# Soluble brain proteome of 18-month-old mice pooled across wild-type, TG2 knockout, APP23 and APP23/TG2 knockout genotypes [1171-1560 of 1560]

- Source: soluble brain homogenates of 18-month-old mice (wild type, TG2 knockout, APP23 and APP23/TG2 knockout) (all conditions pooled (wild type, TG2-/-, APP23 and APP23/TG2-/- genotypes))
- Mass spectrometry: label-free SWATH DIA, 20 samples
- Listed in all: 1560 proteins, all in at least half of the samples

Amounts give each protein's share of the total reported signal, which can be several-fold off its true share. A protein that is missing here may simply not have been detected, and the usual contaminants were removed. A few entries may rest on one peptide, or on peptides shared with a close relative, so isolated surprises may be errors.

| rank | symbol | protein name | share (ppm) |
| --- | --- | --- | --- |
| 1171 | Mrpl12 | Large ribosomal subunit protein bL12m | 73 |
| 1172 | Sars1 | Serine--tRNA ligase, cytoplasmic | 73 |
| 1173 | Mcu | Calcium uniporter protein, mitochondrial | 73 |
| 1174 | Nckipsd | NCK-interacting protein with SH3 domain | 71 |
| 1175 | Mgst3 | Glutathione S-transferase 3, mitochondrial | 71 |
| 1176 | Sv2b | Synaptic vesicle glycoprotein 2B | 71 |
| 1177 | Prex1 | Phosphatidylinositol 3,4,5-trisphosphate-dependent Rac exchanger 1 protein | 71 |
| 1178 | Slc25a11 | Mitochondrial 2-oxoglutarate/malate carrier protein | 71 |
| 1179 | Pick1 | PRKCA-binding protein | 71 |
| 1180 | Flad1 | FAD synthase | 71 |
| 1181 | Kbtbd11 | Kelch repeat and BTB domain-containing protein 11 | 71 |
| 1182 | Gclc | Glutamate--cysteine ligase catalytic subunit | 70 |
| 1183 | Nefl | Neurofilament light polypeptide | 70 |
| 1184 | Itfg1 | T-cell immunomodulatory protein | 70 |
| 1185 | Iglc2 | Ig lambda-2 chain C region | 70 |
| 1186 | Map2k6 | Dual specificity mitogen-activated protein kinase kinase 6 | 69 |
| 1187 | Vps35l | VPS35 endosomal protein-sorting factor-like | 69 |
| 1188 | Sh3gl3 | Endophilin-A3 | 69 |
| 1189 | Dclk2 | Serine/threonine-protein kinase DCLK2 | 69 |
| 1190 | Rps10 | Small ribosomal subunit protein eS10 | 69 |
| 1191 | Nars1 | Asparagine--tRNA ligase, cytoplasmic | 68 |
| 1192 | Czib | CXXC motif containing zinc binding protein | 68 |
| 1193 | Exoc1 | Exocyst complex component 1 | 68 |
| 1194 | Rabgap1 | Rab GTPase-activating protein 1 | 68 |
| 1195 | Cnn3 | Calponin-3 | 68 |
| 1196 | U2af2 | Splicing factor U2AF 65 kDa subunit | 68 |
| 1197 | Ssr4 | Translocon-associated protein subunit delta | 68 |
| 1198 | Efr3b | Protein EFR3 homolog B | 67 |
| 1199 | Ndufs8 | NADH dehydrogenase [ubiquinone] iron-sulfur protein 8, mitochondrial | 67 |
| 1200 | Eif3h | Eukaryotic translation initiation factor 3 subunit H | 67 |
| 1201 | Slc7a5 | Large neutral amino acids transporter small subunit 1 | 67 |
| 1202 | U2surp | U2 snRNP-associated SURP motif-containing protein | 67 |
| 1203 | Erp44 | Endoplasmic reticulum resident protein 44 | 66 |
| 1204 | Negr1 | Neuronal growth regulator 1 | 66 |
| 1205 | Acat2 | Acetyl-CoA acetyltransferase, cytosolic | 66 |
| 1206 | Tpr | Nucleoprotein TPR | 66 |
| 1207 | Tmed10 | Transmembrane emp24 domain-containing protein 10 | 65 |
| 1208 | Ptprn2 | Receptor-type tyrosine-protein phosphatase N2 | 65 |
| 1209 | Nnt | NAD(P) transhydrogenase, mitochondrial | 65 |
| 1210 | Slc39a6 | Zinc transporter ZIP6 | 65 |
| 1211 | Tom1l2 | TOM1-like protein 2 | 65 |
| 1212 | Gpd1l | Glycerol-3-phosphate dehydrogenase 1-like protein | 65 |
| 1213 | Trappc5 | Trafficking protein particle complex subunit 5 | 65 |
| 1214 | Nceh1 | Neutral cholesterol ester hydrolase 1 | 65 |
| 1215 | Ptpa | Serine/threonine-protein phosphatase 2A activator | 65 |
| 1216 | Fkbp2 | Peptidyl-prolyl cis-trans isomerase FKBP2 | 64 |
| 1217 | Txndc17 | Thioredoxin domain-containing protein 17 | 64 |
| 1218 | Slc16a1 | Monocarboxylate transporter 1 | 64 |
| 1219 | Hadh | Hydroxyacyl-coenzyme A dehydrogenase, mitochondrial | 64 |
| 1220 | Acadvl | Very long-chain specific acyl-CoA dehydrogenase, mitochondrial | 63 |
| 1221 | Macf1 | Microtubule-actin cross-linking factor 1, isoforms 1/2/3/4 | 63 |
| 1222 | Kng1 | Kininogen-1 | 63 |
| 1223 | Cpne4 | Copine-4 | 63 |
| 1224 | Dcps | m7GpppX diphosphatase | 63 |
| 1225 | Rangap1 | Ran GTPase-activating protein 1 | 63 |
| 1226 | G3bp1 | Ras GTPase-activating protein-binding protein 1 | 63 |
| 1227 | Eif3b | Eukaryotic translation initiation factor 3 subunit B | 63 |
| 1228 | Wnk1 | Serine/threonine-protein kinase WNK1 | 63 |
| 1229 | Dhrs1 | Dehydrogenase/reductase SDR family member 1 | 63 |
| 1230 | Eif1ax | Eukaryotic translation initiation factor 1A, X-chromosomal | 62 |
| 1231 | Acsbg1 | Long-chain-fatty-acid--CoA ligase ACSBG1 | 62 |
| 1232 | Sort1 | Sortilin | 62 |
| 1233 | Gak | Cyclin-G-associated kinase | 62 |
| 1234 | Gfer | FAD-linked sulfhydryl oxidase ALR | 62 |
| 1235 | Snx6 | Sorting nexin-6 | 61 |
| 1236 | Fh | Fumarate hydratase, mitochondrial | 61 |
| 1237 | G6pc3 | Glucose-6-phosphatase 3 | 61 |
| 1238 | Exog | Nuclease EXOG, mitochondrial | 61 |
| 1239 | Hars1 | Histidine--tRNA ligase, cytoplasmic | 61 |
| 1240 | Prpsap2 | Phosphoribosyl pyrophosphate synthase-associated protein 2 | 60 |
| 1241 | Glrx5 | Glutaredoxin-related protein 5, mitochondrial | 60 |
| 1242 | Ubr3 | E3 ubiquitin-protein ligase UBR3 | 60 |
| 1243 | Itm2b | Integral membrane protein 2B | 60 |
| 1244 | Creld1 | Protein disulfide isomerase Creld1 | 60 |
| 1245 | Ppp6r3 | Serine/threonine-protein phosphatase 6 regulatory subunit 3 | 60 |
| 1246 | Psmb3 | Proteasome subunit beta type-3 | 60 |
| 1247 | Gpd1 | Glycerol-3-phosphate dehydrogenase [NAD(+)], cytoplasmic | 60 |
| 1248 | Tph2 | Tryptophan 5-hydroxylase 2 | 59 |
| 1249 | Cyp46a1 | Cholesterol 24-hydroxylase | 59 |
| 1250 | Got2 | Aspartate aminotransferase, mitochondrial | 59 |
| 1251 | Ccdc136 | Coiled-coil domain-containing protein 136 | 59 |
| 1252 | Esyt1 | Extended synaptotagmin-1 | 58 |
| 1253 | Capn1 | Calpain-1 catalytic subunit | 58 |
| 1254 | Itpka | Inositol-trisphosphate 3-kinase A | 58 |
| 1255 | Clvs1 | Clavesin-1 | 58 |
| 1256 | Strap | Serine-threonine kinase receptor-associated protein | 58 |
| 1257 | Rraga | Ras-related GTP-binding protein A | 58 |
| 1258 | Mpp1 | 55 kDa erythrocyte membrane protein | 57 |
| 1259 | Fam210a | Protein FAM210A | 57 |
| 1260 | Cdc42ep4 | Cdc42 effector protein 4 | 57 |
| 1261 | Plpbp | Pyridoxal phosphate homeostasis protein | 57 |
| 1262 | Habp4 | Intracellular hyaluronan-binding protein 4 | 57 |
| 1263 | Rtcb | RNA-splicing ligase RtcB homolog | 57 |
| 1264 | Sub1 | Activated RNA polymerase II transcriptional coactivator p15 | 57 |
| 1265 | Pck2 | Phosphoenolpyruvate carboxykinase [GTP], mitochondrial | 57 |
| 1266 | Atg16l1 | Autophagy-related protein 16-1 | 56 |
| 1267 | Sh3gl1 | Endophilin-A2 | 56 |
| 1268 | Jpt1 | Jupiter microtubule associated homolog 1 | 56 |
| 1269 | Stx1a | Syntaxin-1A | 56 |
| 1270 | Git1 | ARF GTPase-activating protein GIT1 | 56 |
| 1271 | Polr2h | DNA-directed RNA polymerases I, II, and III subunit RPABC3 | 56 |
| 1272 | Acsl6 | Long-chain-fatty-acid--CoA ligase 6 | 56 |
| 1273 | Asns | Asparagine synthetase [glutamine-hydrolyzing] | 55 |
| 1274 | Gpm6b | Neuronal membrane glycoprotein M6-b | 55 |
| 1275 | Scrn3 | Secernin-3 | 55 |
| 1276 | Rab27b | Ras-related protein Rab-27B | 55 |
| 1277 | Arhgap23 | Rho GTPase-activating protein 23 | 55 |
| 1278 | Arpp21 | cAMP-regulated phosphoprotein 21 | 55 |
| 1279 | Adh5 | Alcohol dehydrogenase class-3 | 55 |
| 1280 | Syt2 | Synaptotagmin-2 | 55 |
| 1281 | Sri | Sorcin | 54 |
| 1282 | Cadps2 | Calcium-dependent secretion activator 2 | 54 |
| 1283 | Mtor | Serine/threonine-protein kinase mTOR | 54 |
| 1284 | Serpina6 | Corticosteroid-binding globulin | 54 |
| 1285 | Bag3 | BAG family molecular chaperone regulator 3 | 54 |
| 1286 | Anp32e | Acidic leucine-rich nuclear phosphoprotein 32 family member E | 54 |
| 1287 | Psmb4 | Proteasome subunit beta type-4 | 54 |
| 1288 | Avl9 | Late secretory pathway protein AVL9 homolog | 54 |
| 1289 | G6pdx | Glucose-6-phosphate 1-dehydrogenase X | 53 |
| 1290 | Snap47 | Synaptosomal-associated protein 47 | 53 |
| 1291 | Nt5c | 5'(3')-deoxyribonucleotidase, cytosolic type | 53 |
| 1292 | Acyp2 | Acylphosphatase-2 | 53 |
| 1293 | Crkl | Crk-like protein | 53 |
| 1294 | Vps26a | Vacuolar protein sorting-associated protein 26A | 53 |
| 1295 | Ube4a | Ubiquitin conjugation factor E4 A | 53 |
| 1296 | Pip5k1c | Phosphatidylinositol 4-phosphate 5-kinase type-1 gamma | 52 |
| 1297 | Abr | Active breakpoint cluster region-related protein | 52 |
| 1298 | Pzp | Pregnancy zone protein | 52 |
| 1299 | Nos1 | Nitric oxide synthase 1 | 52 |
| 1300 | Gnb5 | Guanine nucleotide-binding protein subunit beta-5 | 52 |
| 1301 | Pex14 | Peroxisomal membrane protein PEX14 | 52 |
| 1302 | Eif3a | Eukaryotic translation initiation factor 3 subunit A | 52 |
| 1303 | Ndrg1 | Protein NDRG1 | 52 |
| 1304 | Rasal1 | RasGAP-activating-like protein 1 | 51 |
| 1305 | Gmfb | Glia maturation factor beta | 51 |
| 1306 | Vps13a | Intermembrane lipid transfer protein VPS13A | 51 |
| 1307 | Pccb | Propionyl-CoA carboxylase beta chain, mitochondrial | 51 |
| 1308 | Tnks1bp1 | 182 kDa tankyrase-1-binding protein | 51 |
| 1309 | Ubr4 | E3 ubiquitin-protein ligase UBR4 | 51 |
| 1310 | Ccdc90b | Coiled-coil domain-containing protein 90B, mitochondrial | 51 |
| 1311 | Epn2 | Epsin-2 | 51 |
| 1312 | Nucb1 | Nucleobindin-1 | 50 |
| 1313 | Enoph1 | Enolase-phosphatase E1 | 50 |
| 1314 | Ly6h | Lymphocyte antigen 6H | 50 |
| 1315 | Eea1 | Early endosome antigen 1 | 50 |
| 1316 | Adcy5 | Adenylate cyclase type 5 | 50 |
| 1317 | Sh2b1 | SH2B adapter protein 1 | 49 |
| 1318 | Get3 | ATPase GET3 | 49 |
| 1319 | Vps50 | Syndetin | 49 |
| 1320 | Itgb1 | Integrin beta-1 | 49 |
| 1321 | Lonp1 | Lon protease homolog, mitochondrial | 49 |
| 1322 | Cnpy2 | Protein canopy homolog 2 | 48 |
| 1323 | Slc9a1 | Sodium/hydrogen exchanger 1 | 48 |
| 1324 | Tmem163 | Transmembrane protein 163 | 48 |
| 1325 | H2-K1 | H-2 class I histocompatibility antigen, K-Q alpha chain | 48 |
| 1326 | Hgs | Hepatocyte growth factor-regulated tyrosine kinase substrate | 48 |
| 1327 | Cntnap4 | Contactin-associated protein-like 4 | 48 |
| 1328 | Spcs2 | Signal peptidase complex subunit 2 | 48 |
| 1329 | Grb2 | Growth factor receptor-bound protein 2 | 48 |
| 1330 | Ivd | Isovaleryl-CoA dehydrogenase, mitochondrial | 47 |
| 1331 | Elavl1 | ELAV-like protein 1 | 47 |
| 1332 | Chmp1a | Charged multivesicular body protein 1a | 47 |
| 1333 | Rftn2 | Raftlin-2 | 47 |
| 1334 | Nefm | Neurofilament medium polypeptide | 47 |
| 1335 | Rab24 | Ras-related protein Rab-24 | 46 |
| 1336 | Carmil2 | Capping protein, Arp2/3 and myosin-I linker protein 2 | 46 |
| 1337 | Gtf2i | General transcription factor II-I | 46 |
| 1338 | Caprin1 | Caprin-1 | 46 |
| 1339 | Retreg3 | Reticulophagy regulator 3 | 46 |
| 1340 | Echdc1 | Ethylmalonyl-CoA decarboxylase | 46 |
| 1341 | Apex1 | DNA repair nuclease/redox regulator APEX1 | 46 |
| 1342 | Copa | Coatomer subunit alpha | 46 |
| 1343 | Afg3l2 | Mitochondrial inner membrane m-AAA protease component AFG3L2 | 46 |
| 1344 | Sbds | Ribosome maturation protein SBDS | 46 |
| 1345 | Psat1 | Phosphoserine aminotransferase | 46 |
| 1346 | Igbp1 | Immunoglobulin-binding protein 1 | 46 |
| 1347 | Rps9 | Small ribosomal subunit protein uS4 | 45 |
| 1348 | Tubb3 | Tubulin beta-3 chain | 45 |
| 1349 | Rhob | Rho-related GTP-binding protein RhoB | 45 |
| 1350 | Mccc2 | Methylcrotonoyl-CoA carboxylase beta chain, mitochondrial | 45 |
| 1351 | Tmed2 | Transmembrane emp24 domain-containing protein 2 | 45 |
| 1352 | Nhlrc2 | NHL repeat-containing protein 2 | 45 |
| 1353 | Ide | Insulin-degrading enzyme | 44 |
| 1354 | Hnrnpa0 | Heterogeneous nuclear ribonucleoprotein A0 | 44 |
| 1355 | Cul4b | Cullin-4B | 44 |
| 1356 | Nudt2 | Bis(5'-nucleosyl)-tetraphosphatase [asymmetrical] | 44 |
| 1357 | Nadk2 | NAD kinase 2, mitochondrial | 44 |
| 1358 | Gnas | Guanine nucleotide-binding protein G(s) subunit alpha isoforms XLas | 44 |
| 1359 | Adgrl3 | Adhesion G protein-coupled receptor L3 | 44 |
| 1360 | Ndufaf8 | NADH dehydrogenase [ubiquinone] 1 alpha subcomplex assembly factor 8 | 44 |
| 1361 | Prep | Prolyl endopeptidase | 43 |
| 1362 | Capza1 | F-actin-capping protein subunit alpha-1 | 43 |
| 1363 | Rab6b | Ras-related protein Rab-6B | 43 |
| 1364 | Matr3 | Matrin-3 | 43 |
| 1365 | Snap25 | Synaptosomal-associated protein 25 | 42 |
| 1366 | Naca | Nascent polypeptide-associated complex subunit alpha, muscle-specific form | 42 |
| 1367 | Sf3a2 | Splicing factor 3A subunit 2 | 42 |
| 1368 | Rps12 | Small ribosomal subunit protein eS12 | 42 |
| 1369 | Ap1m1 | AP-1 complex subunit mu-1 | 41 |
| 1370 | Rack1 | Small ribosomal subunit protein RACK1 | 41 |
| 1371 | Uba5 | Ubiquitin-like modifier-activating enzyme 5 | 41 |
| 1372 | Mlec | Malectin | 40 |
| 1373 | Ppp2r5a | Serine/threonine-protein phosphatase 2A 56 kDa regulatory subunit alpha isoform | 40 |
| 1374 | Timm29 | Mitochondrial import inner membrane translocase subunit Tim29 | 40 |
| 1375 | Apeh | Acylamino-acid-releasing enzyme | 40 |
| 1376 | Tuba1a | Tubulin alpha-1A chain | 40 |
| 1377 | Fkbp3 | Peptidyl-prolyl cis-trans isomerase FKBP3 | 40 |
| 1378 | Gfap | Glial fibrillary acidic protein | 40 |
| 1379 | Sypl1 | Synaptophysin-like protein 1 | 39 |
| 1380 | Bub3 | Mitotic checkpoint protein BUB3 | 39 |
| 1381 | Nrdc | Nardilysin | 38 |
| 1382 | Rpl4 | Large ribosomal subunit protein uL4 | 38 |
| 1383 | Tkfc | Triokinase/FMN cyclase | 38 |
| 1384 | Capns1 | Calpain small subunit 1 | 38 |
| 1385 | Lpar1 | Lysophosphatidic acid receptor 1 | 38 |
| 1386 | Timm8a1 | Mitochondrial import inner membrane translocase subunit Tim8 A | 38 |
| 1387 | Actr10 | Actin-related protein 10 | 38 |
| 1388 | Svop | Synaptic vesicle 2-related protein | 37 |
| 1389 | Tollip | Toll-interacting protein | 37 |
| 1390 | Mpi | Mannose-6-phosphate isomerase | 37 |
| 1391 | Myef2 | Myelin expression factor 2 | 37 |
| 1392 | Ppp1r21 | Protein phosphatase 1 regulatory subunit 21 | 37 |
| 1393 | Tbcel | Tubulin-specific chaperone cofactor E-like protein | 37 |
| 1394 | Fech | Ferrochelatase, mitochondrial | 37 |
| 1395 | Ndufa3 | NADH dehydrogenase [ubiquinone] 1 alpha subcomplex subunit 3 | 37 |
| 1396 | Pdap1 | 28 kDa heat- and acid-stable phosphoprotein | 36 |
| 1397 | Vat1l | Synaptic vesicle membrane protein VAT-1 homolog-like | 36 |
| 1398 | Rrbp1 | Ribosome-binding protein 1 | 36 |
| 1399 | Actr3 | Actin-related protein 3 | 36 |
| 1400 | Scn9a | Sodium channel protein type 9 subunit alpha | 36 |
| 1401 | Wdr37 | WD repeat-containing protein 37 | 36 |
| 1402 | Aspa | Aspartoacylase | 36 |
| 1403 | Armt1 | Damage-control phosphatase ARMT1 | 36 |
| 1404 | Otub1 | Ubiquitin thioesterase OTUB1 | 35 |
| 1405 | Pak3 | Serine/threonine-protein kinase PAK 3 | 35 |
| 1406 | U2af1 | Splicing factor U2AF 35 kDa subunit | 35 |
| 1407 | Cul2 | Cullin-2 | 35 |
| 1408 | Psmd3 | 26S proteasome non-ATPase regulatory subunit 3 | 35 |
| 1409 | Gnai3 | Guanine nucleotide-binding protein G(i) subunit alpha-3 | 34 |
| 1410 | Kcna1 | Potassium voltage-gated channel subfamily A member 1 | 34 |
| 1411 | Sec61b | Protein transport protein Sec61 subunit beta | 34 |
| 1412 | Ifit3 | Interferon-induced protein with tetratricopeptide repeats 3 | 34 |
| 1413 | Lnpep | Leucyl-cystinyl aminopeptidase | 34 |
| 1414 | Rab3gap2 | Rab3 GTPase-activating protein non-catalytic subunit | 33 |
| 1415 | Acox1 | Peroxisomal acyl-coenzyme A oxidase 1 | 33 |
| 1416 | Prdx5 | Peroxiredoxin-5, mitochondrial | 33 |
| 1417 | Psmc1 | 26S proteasome regulatory subunit 4 | 33 |
| 1418 | Inpp1 | Inositol polyphosphate 1-phosphatase | 32 |
| 1419 | Vps29 | Vacuolar protein sorting-associated protein 29 | 32 |
| 1420 | Arf4 | ADP-ribosylation factor 4 | 32 |
| 1421 | Acot11 | Acyl-coenzyme A thioesterase 11 | 32 |
| 1422 | Igkv9-120 | Immunoglobulin kappa chain variable 9-120 | 32 |
| 1423 | Mff | Mitochondrial fission factor | 31 |
| 1424 | Mob4 | MOB-like protein phocein | 31 |
| 1425 | Cct4 | T-complex protein 1 subunit delta | 31 |
| 1426 | Hnrnpa3 | Heterogeneous nuclear ribonucleoprotein A3 | 31 |
| 1427 | Fam114a2 | Protein FAM114A2 | 31 |
| 1428 | Slc39a12 | Zinc transporter ZIP12 | 31 |
| 1429 | Fxyd1 | Phospholemman | 31 |
| 1430 | Hnrnpll | Heterogeneous nuclear ribonucleoprotein L-like | 31 |
| 1431 | Angel2 | Protein angel homolog 2 | 31 |
| 1432 | Myh11 | Myosin-11 | 31 |
| 1433 | Ppfia2 | Liprin-alpha-2 | 31 |
| 1434 | Cdk5 | Cyclin-dependent kinase 5 | 30 |
| 1435 | Vasp | Vasodilator-stimulated phosphoprotein | 30 |
| 1436 | Neo1 | Neogenin | 30 |
| 1437 | Snx5 | Sorting nexin-5 | 30 |
| 1438 | Acp6 | Lysophosphatidic acid phosphatase type 6 | 30 |
| 1439 | Tnpo3 | Transportin-3 | 29 |
| 1440 | Cycs | Cytochrome c, somatic | 29 |
| 1441 | Pea15 | Astrocytic phosphoprotein PEA-15 | 29 |
| 1442 | Cast | Calpastatin | 29 |
| 1443 | Cab39 | Calcium-binding protein 39 | 29 |
| 1444 | Ruvbl1 | RuvB-like 1 | 29 |
| 1445 | Timm9 | Mitochondrial import inner membrane translocase subunit Tim9 | 29 |
| 1446 | Gmps | GMP synthase [glutamine-hydrolyzing] | 28 |
| 1447 | Dpysl4 | Dihydropyrimidinase-related protein 4 | 28 |
| 1448 | Clic4 | Chloride intracellular channel protein 4 | 28 |
| 1449 | Dcaf8 | DDB1- and CUL4-associated factor 8 | 28 |
| 1450 | Calb2 | Calretinin | 28 |
| 1451 | Vipas39 | Spermatogenesis-defective protein 39 homolog | 28 |
| 1452 | Arpc1a | Actin-related protein 2/3 complex subunit 1A | 28 |
| 1453 | Prdx2 | Peroxiredoxin-2 | 28 |
| 1454 | Emc2 | ER membrane protein complex subunit 2 | 27 |
| 1455 | Dctn4 | Dynactin subunit 4 | 27 |
| 1456 | Ndufs4 | NADH dehydrogenase [ubiquinone] iron-sulfur protein 4, mitochondrial | 27 |
| 1457 | Psmd13 | 26S proteasome non-ATPase regulatory subunit 13 | 27 |
| 1458 | Cpt1a | Carnitine O-palmitoyltransferase 1, liver isoform | 27 |
| 1459 | Ahi1 | Jouberin | 27 |
| 1460 | Ttc1 | Tetratricopeptide repeat protein 1 | 27 |
| 1461 | Hectd1 | E3 ubiquitin-protein ligase HECTD1 | 26 |
| 1462 | Rpl38 | Large ribosomal subunit protein eL38 | 25 |
| 1463 | Trappc12 | Trafficking protein particle complex subunit 12 | 25 |
| 1464 | Echs1 | Enoyl-CoA hydratase, mitochondrial | 25 |
| 1465 | Gstp1 | Glutathione S-transferase P 1 | 24 |
| 1466 | Cadm2 | Cell adhesion molecule 2 | 24 |
| 1467 | Prkcb | Protein kinase C beta type | 24 |
| 1468 | Pcbp2 | Poly(rC)-binding protein 2 | 24 |
| 1469 | Pmpca | Mitochondrial-processing peptidase subunit alpha | 23 |
| 1470 | Cd47 | Leukocyte surface antigen CD47 | 23 |
| 1471 | Ndrg2 | Protein NDRG2 | 23 |
| 1472 | Farp1 | FERM, ARHGEF and pleckstrin domain-containing protein 1 | 23 |
| 1473 | Ipo7 | Importin-7 | 23 |
| 1474 | Atxn2l | Ataxin-2-like protein | 23 |
| 1475 | Anxa4 | Annexin A4 | 23 |
| 1476 | C1qb | Complement C1q subcomponent subunit B | 22 |
| 1477 | Acaa1a | 3-ketoacyl-CoA thiolase A, peroxisomal | 21 |
| 1478 | Pex5l | PEX5-related protein | 21 |
| 1479 | Anxa2 | Annexin A2 | 21 |
| 1480 | Abi1 | Abl interactor 1 | 21 |
| 1481 | Adam11 | Disintegrin and metalloproteinase domain-containing protein 11 | 21 |
| 1482 | Cdip1 | Cell death-inducing p53-target protein 1 | 21 |
| 1483 | Pcmt1 | Protein-L-isoaspartate(D-aspartate) O-methyltransferase | 21 |
| 1484 | Pdpk1 | 3-phosphoinositide-dependent protein kinase 1 | 20 |
| 1485 | Nudcd2 | NudC domain-containing protein 2 | 20 |
| 1486 | Vcpip1 | Deubiquitinating protein VCPIP1 | 20 |
| 1487 | Kcnip4 | Kv channel-interacting protein 4 | 20 |
| 1488 | Ank3 | Ankyrin-3 | 19 |
| 1489 | Blmh | Bleomycin hydrolase | 19 |
| 1490 | Rps7 | Small ribosomal subunit protein eS7 | 19 |
| 1491 | Tacc1 | Transforming acidic coiled-coil-containing protein 1 | 19 |
| 1492 | Syp | Synaptophysin | 19 |
| 1493 | Snx2 | Sorting nexin-2 | 19 |
| 1494 | Api5 | Apoptosis inhibitor 5 | 19 |
| 1495 | Kif3b | Kinesin-like protein KIF3B | 19 |
| 1496 | Atp5me | ATP synthase F(0) complex subunit e, mitochondrial | 19 |
| 1497 | Grin1 | Glutamate receptor ionotropic, NMDA 1 | 19 |
| 1498 | Eef1g | Elongation factor 1-gamma | 18 |
| 1499 | Pls3 | Plastin-3 | 18 |
| 1500 | Ephx2 | Bifunctional epoxide hydrolase 2 | 18 |
| 1501 | Cat | Catalase | 18 |
| 1502 | Ppp1ca | Serine/threonine-protein phosphatase PP1-alpha catalytic subunit | 18 |
| 1503 | Hnrnpul2 | Heterogeneous nuclear ribonucleoprotein U-like protein 2 | 17 |
| 1504 | Psmd12 | 26S proteasome non-ATPase regulatory subunit 12 | 17 |
| 1505 | Rpsa | Small ribosomal subunit protein uS2 | 17 |
| 1506 | Asph | Aspartyl/asparaginyl beta-hydroxylase | 17 |
| 1507 | Itih3 | Inter-alpha-trypsin inhibitor heavy chain H3 | 17 |
| 1508 | Tomm34 | Mitochondrial import receptor subunit TOM34 | 17 |
| 1509 | Sart3 | Spliceosome associated factor 3, U4/U6 recycling protein | 16 |
| 1510 | Rabep1 | Rab GTPase-binding effector protein 1 | 16 |
| 1511 | Golph3 | Golgi phosphoprotein 3 | 16 |
| 1512 | Maip1 | m-AAA protease-interacting protein 1, mitochondrial | 16 |
| 1513 | Pgd | 6-phosphogluconate dehydrogenase, decarboxylating | 16 |
| 1514 | Slc4a1 | Band 3 anion transport protein | 16 |
| 1515 | Snx4 | Sorting nexin-4 | 16 |
| 1516 | Tbcc | Tubulin-specific chaperone C | 16 |
| 1517 | Add3 | Gamma-adducin | 16 |
| 1518 | Eif3i | Eukaryotic translation initiation factor 3 subunit I | 16 |
| 1519 | Rock2 | Rho-associated protein kinase 2 | 16 |
| 1520 | Srcin1 | SRC kinase signaling inhibitor 1 | 16 |
| 1521 | Hmgcs1 | Hydroxymethylglutaryl-CoA synthase, cytoplasmic | 15 |
| 1522 | Zer1 | Protein zer-1 homolog | 15 |
| 1523 | Appl2 | DCC-interacting protein 13-beta | 15 |
| 1524 | Apool | MICOS complex subunit Mic27 | 15 |
| 1525 | Ddx1 | ATP-dependent RNA helicase DDX1 | 14 |
| 1526 | Glo1 | Lactoylglutathione lyase | 14 |
| 1527 | Dlg3 | Disks large homolog 3 | 14 |
| 1528 | Blvrb | Flavin reductase (NADPH) | 14 |
| 1529 | Acap2 | Arf-GAP with coiled-coil, ANK repeat and PH domain-containing protein 2 | 14 |
| 1530 | Cnnm1 | Metal transporter CNNM1 | 14 |
| 1531 | Map7d2 | MAP7 domain-containing protein 2 | 14 |
| 1532 | Spart | Spartin | 13 |
| 1533 | Hnrnpc | Heterogeneous nuclear ribonucleoproteins C1/C2 | 13 |
| 1534 | Sirt2 | NAD-dependent protein deacetylase sirtuin-2 | 13 |
| 1535 | Stum | Protein stum homolog | 13 |
| 1536 | Ddx17 | Probable ATP-dependent RNA helicase DDX17 | 12 |
| 1537 | Rpl35a | Large ribosomal subunit protein eL33 | 12 |
| 1538 | Rpl3 | Large ribosomal subunit protein uL3 | 12 |
| 1539 | Hspa1a | Heat shock 70 kDa protein 1A | 12 |
| 1540 | Pak1 | Serine/threonine-protein kinase PAK 1 | 12 |
| 1541 | Lamp5 | Lysosome-associated membrane glycoprotein 5 | 12 |
| 1542 | Tenm4 | Teneurin-4 | 12 |
| 1543 | Tmpo | Lamina-associated polypeptide 2, isoforms beta/delta/epsilon/gamma | 11 |
| 1544 | Ina | Alpha-internexin | 11 |
| 1545 | Vcan | Versican core protein | 11 |
| 1546 | Myadm | Myeloid-associated differentiation marker | 11 |
| 1547 | Fkbp8 | Peptidyl-prolyl cis-trans isomerase FKBP8 | 11 |
| 1548 | Mtx1 | Metaxin-1 | 10 |
| 1549 | Dnaja3 | DnaJ homolog subfamily A member 3, mitochondrial | 9.8 |
| 1550 | Acyp1 | Acylphosphatase-1 | 9.6 |
| 1551 | Pgrmc2 | Membrane-associated progesterone receptor component 2 | 9.1 |
| 1552 | Phpt1 | 14 kDa phosphohistidine phosphatase | 8.7 |
| 1553 | Brsk2 | Serine/threonine-protein kinase BRSK2 | 8.4 |
| 1554 | Txndc5 | Thioredoxin domain-containing protein 5 | 8.2 |
| 1555 | Mrpl10 | Large ribosomal subunit protein uL10m | 7.3 |
| 1556 | Ipo5 | Importin-5 | 7.3 |
| 1557 | Hibadh | 3-hydroxyisobutyrate dehydrogenase, mitochondrial | 6.6 |
| 1558 | Kars1 | Lysine--tRNA ligase | 6.1 |
| 1559 | Gstm5 | Glutathione S-transferase Mu 5 | 5.8 |
| 1560 | H2ax | Histone H2AX | 5 |